Title: Cnr1 (Cannabinoid receptor 1) in Mus musculus

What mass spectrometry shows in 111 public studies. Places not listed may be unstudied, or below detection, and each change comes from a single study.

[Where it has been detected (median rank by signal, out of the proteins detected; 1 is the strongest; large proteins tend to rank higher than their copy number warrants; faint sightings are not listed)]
primary neurons	#1200 of 9200 (1 study)
cerebrospinal fluid	#780 of 2100 (2 studies, 730 to 820)
cerebellum	#1600 of 6600 (5 studies, 1100 to 2500)
cultured hippocampal neurons	#1300 of 4400 (1 study)
medial prefrontal cortex	#1000 of 2400 (1 study)
hypothalamus	#2000 of 6700 (4 studies, 1700 to 2400)
cortex	#1900 of 5400 (2 studies, 1200 to 2700)
mixed forebrain culture	#1500 of 3300 (1 study)
frontal cortex	#2000 of 5400 (2 studies, 1500 to 2500)
prefrontal cortex	#2200 of 6200 (3 studies, 1900 to 3400)
striatum	#2100 of 5700 (7 studies, 1200 to 3600)
brain	#2200 of 6000 (26 studies, middle half 1900 to 3200)
hippocampal CA pyramidal cell layer	#1800 of 3800 (1 study)
dentate gyrus	#2000 of 4700 (1 study)
hippocampus	#2000 of 4700 (32 studies, middle half 1600 to 2500)
cerebral cortex	#2500 of 6600 (9 studies, middle half 2200 to 2600)
corpus callosum	#2300 of 5100 (2 studies, 1800 to 2900)
hippocampal neurons	#2800 of 7300 (2 studies, 1400 to 4200)
nucleus accumbens	#2700 of 5400 (1 study)
thalamus	#3700 of 8800 (1 study)
cortical neurons	#3700 of 6500 (4 studies, 3100 to 4300)
midbrain	#3500 of 5100 (1 study)
liver	#5800 of 11000 (1 study)
kidney	#6400 of 11000 (1 study)

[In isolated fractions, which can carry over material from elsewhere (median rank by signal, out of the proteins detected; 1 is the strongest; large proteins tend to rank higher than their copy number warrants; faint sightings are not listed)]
inferior colliculus, synaptosome-enriched P2 fraction	#180 of 4700 (1 study)
striatum synaptosomes, synaptosomes	#480 of 2500 (1 study)
striatum, synaptosomes	#1000 of 7800 (1 study)
hippocampus, synaptosomes	#680 of 3100 (3 studies, 600 to 1100)
brain, extracellular vesicles	#1000 of 3700 (1 study)
cerebral cortex, synaptosomes	#1600 of 8100 (1 study)
brain, membranes	#1200 of 4600 (1 study)
cerebral cortex, synaptoneurosomes	#2300 of 8600 (1 study)
cerebral cortex, cytosol	#2300 of 8200 (1 study)

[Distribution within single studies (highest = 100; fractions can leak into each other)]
brain 100, liver 23, kidney 17
cerebellum 100, hippocampus 86, frontal cortex 59, septum 51, down to striatum 44

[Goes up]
brain of C57BL/6J mice; 4 weeks vs 1 week of age: 2x (n=9)

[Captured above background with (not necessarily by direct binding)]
streptavidin pull-downs from brainstem of adult mice; TH-Cre;Rosa26-TurboID biotinylated-protein pull-down vs wild-type without TurboID: 2x (n=3)
primary hippocampal neurons from wild-type neonatal mice cultured to DIV12, biotinylated by antibody-guided proximity labeling; anti-IgLON5 antibody-induced IgLON5 cluster proximity labeling vs control IgG labeling: 2.6x (n=4)
anti-HA lysosome immunoprecipitates from mouse Neuro-2a neuroblastoma cells; TMEM192-3xHA anti-HA LysoIP vs untagged background, cells without human APOE: 110x (n=3)
anti-HA lysosome immunoprecipitates from mouse Neuro-2a neuroblastoma cells; TMEM192-3xHA anti-HA LysoIP vs untagged background, cells expressing human APOE3: 19x (n=3)
anti-HA lysosome immunoprecipitates from mouse Neuro-2a neuroblastoma cells; TMEM192-3xHA anti-HA LysoIP vs untagged background, cells expressing human APOE4: 51x (n=3)

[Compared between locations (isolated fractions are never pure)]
Mus musculus; isolated brain endothelial cells vs full brain tissue: quantified only in Full brain (n=4)
Mus musculus synaptic membranes; cerebellum vs hippocampus, males: 1.5x lower (n=4)
Mus musculus; dorsal spinal cord vs dorsal root ganglia: quantified only in Spinal cord (n=6)
Mus musculus; hippocampus vs cerebral cortex: 2.1x higher (n=16)
Mus musculus; kidney vs brain: 5.9x lower (n=2)
Mus musculus; liver vs brain: 4.4x lower (n=2)

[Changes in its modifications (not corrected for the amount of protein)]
S426+S430 phosphorylation (P47746): cortex of 4-6 week-old mice; TrkC D240A;D242A knock-in vs wild type: 1.4x lower (n=4)
T314 phosphorylation (P47746): hippocampus of adult male C57BL/6N mice; pilocarpine-induced status epilepticus vs mock treatment, both 4 h after, diazepam given to both: 1.6x lower (n=4)